Title: RAB25 – RAB25, member RAS oncogene family in Sus scrofa

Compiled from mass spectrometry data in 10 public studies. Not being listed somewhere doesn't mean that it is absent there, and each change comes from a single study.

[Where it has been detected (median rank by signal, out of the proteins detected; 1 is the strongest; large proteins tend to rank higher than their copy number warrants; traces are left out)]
- cecum; no. 600 of 3500 (1 study)
- jejunum; no. 780 of 3500 (1 study)
- lung; no. 1100 of 6100 (1 study)
- proximal colon; no. 870 of 3500 (1 study)
- bladder urothelium; no. 330 of 490 (1 study)
- stomach pylorus; no. 900 of 3000 (1 study)
- breast; no. 800 of 2200 (1 study)
- pancreatic ductal organoids; no. 1900 of 8300 (1 study)
- distal colon; no. 1400 of 3200 (1 study)
- stomach fundus; no. 1300 of 2400 (1 study)
- pituitary gland; no. 2600 of 6400 (1 study)
- duodenum; no. 2000 of 3500 (1 study)
- pancreas; no. 3000 of 6900 (1 study)
- anterior pituitary cells; no. 3000 of 6400 (1 study)
- ileum; no. 2200 of 3300 (1 study)

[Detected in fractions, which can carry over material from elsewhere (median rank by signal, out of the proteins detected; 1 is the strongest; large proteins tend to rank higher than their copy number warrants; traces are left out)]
- gastric parietal cells, tubulovesicles; no. 150 of 2400 (1 study)
- breast, decellularized extracellular matrix; no. 320 of 1300 (1 study)
- seminal plasma, extracellular vesicles; no. 410 of 1800 (1 study)
- gastric parietal cells, stimulation-associated vesicles; no. 650 of 2400 (1 study)